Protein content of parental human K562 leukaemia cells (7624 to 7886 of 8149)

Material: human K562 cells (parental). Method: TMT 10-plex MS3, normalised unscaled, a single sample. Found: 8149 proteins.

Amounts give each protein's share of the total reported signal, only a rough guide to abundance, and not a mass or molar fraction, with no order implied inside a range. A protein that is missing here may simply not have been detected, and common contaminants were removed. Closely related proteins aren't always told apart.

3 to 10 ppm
• ABHD15
• ABI3
• AC093323.1
• AC138696.1
• ACSL6
• ADPRH
• AJUBA
• ALG10
• ALKBH7
• ALPK1
• ANPEP
• AP000295.1
• APBA1
• ARHGEF39
• ARHGEF40
• ARMC7
• BCAR3
• BCLAF3
• BLZF1
• BTD
• BTN2A1
• BTRC
• C19orf12
• C22orf39
• C2orf42
• CABLES2
• CACNB3
• CARD6
• CCDC167
• CCDC28B
• CD72
• CDK18
• CEBPG
• CEP68
• CES2
• CHCHD7
• CHN1
• CLK4
• COL9A3
• COQ4
• CSGALNACT2
• CYB561A3
• DAPK1
• DAPK2
• DCUN1D4
• DDR1
• DEAF1
• DEDD
• DENND2D
• DGCR2
• DOK2
• DUSP6
• EGFL7
• EID2
• ENKD1
• ETV3
• FAM104A
• FAM110A
• FAM234B
• FAT1
• FBXL17
• FBXW5
• FIZ1
• FOPNL
• FOXRED2
• GAGE10
• GCNT1
• GCSAM
• GGCX
• GLI4
• GP1BB
• GPM6B
• GPSM2
• GTF2IRD1
• GYG2
• HACE1
• HDAC9
• HINFP
• HLA-DQB1
• HOMER3
• IFT52
• IFT88
• IGHD
• IPMK
• IQCC
• IRS1
• KIAA0753
• KIF3C
• KLF1
• KLF13
• KLHL15
• LENG9
• LGALS9
• LPIN1
• LRP10
• LSM10
• MANEAL
• ME3
• MFAP3
• MFSD6
• MINDY1
• MKRN3
• MROH1
• MT-ND5
• MTMR4
• MXRA7
• MZT2A
• NACA2
• NAP1L5
• NDST2
• NFKBIL1
• NLRP1
• NME4
• NMU
• NOL3
• NR2C1
• PAPD7
• PBLD
• PDE4A
• PDP2
• PHLDB2
• PIGN
• PIGP
• PLCXD1
• PLPP6
• PLTP
• POC1B
• POLQ
• POM121
• POMGNT2
• PRAF2
• PRKCH
• QSOX1
• RELB
• RGS12
• RHOH
• RNF115
• RNF216
• RNF4
• RTN4R
• RUNDC1
• RUSC1
• S100A16
• SAGE1
• SBF2
• SDF2
• SETDB2
• SH2B3
• SIRT7
• SIT1
• SLC10A7
• SLC12A7
• SLC15A4
• SLC19A2
• SLC25A16
• SLC25A52
• SLC35A2
• SLC41A3
• SLC8A1
• SLC9A1
• SOS2
• SPOP
• SRRD
• SS18L2
• SSX3
• STC2
• SVIL
• TBC1D25
• TECPR2
• TENM4
• TESK2
• TEX9
• THAP4
• TICRR
• TMEM106C
• TMEM143
• TMTC4
• TNFAIP8L2
• TOPORS
• UNKL
• USP30
• UVSSA
• XRCC2
• XYLT1
• ZBED4
• ZBED6
• ZBTB5
• ZDHHC4
• ZGRF1
• ZNF212
• ZNF267
• ZNF317
• ZNF410
• ZNF414
• ZNF443
• ZNF548
• ZNF552
• ZNF580
• ZNF652
• ZNF697
• ZNF707
• ZNF738
• ZNF77
• ZNF85
• ZSCAN26
• ZSCAN5A

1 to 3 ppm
• ABTB1
• ATF6
• ATG14
• C5orf34
• CBX6
• CDKN2D
• CLSTN1
• CNOT6
• DALRD3
• DCAF4
• DLG4
• DRAM2
• DTNB
• EPDR1
• FAM178B
• FAN1
• FEM1A
• GLDC
• IGSF1
• IL17RA
• KLC3
• LCMT2
• LRRFIP1
• MCF2L2
• MLXIPL
• MPP2
• NCS1
• PIGB
• PRIMPOL
• PRKAG2
• RIMKLB
• RIT1
• RNF6
• RNFT2
• RTP4
• RUSC2
• S100PBP
• SBNO2
• SH3BP5
• SIAH2
• SPHK1
• SPIN4
• SYS1
• TAPBPL
• TEAD4
• TMEM35B
• TMEM63C
• TPGS1
• TSTD1
• UBE2E3
• WDR53
• ZBTB43
• ZBTB45
• ZC4H2
• ZNF202
• ZNF692
• ZNF696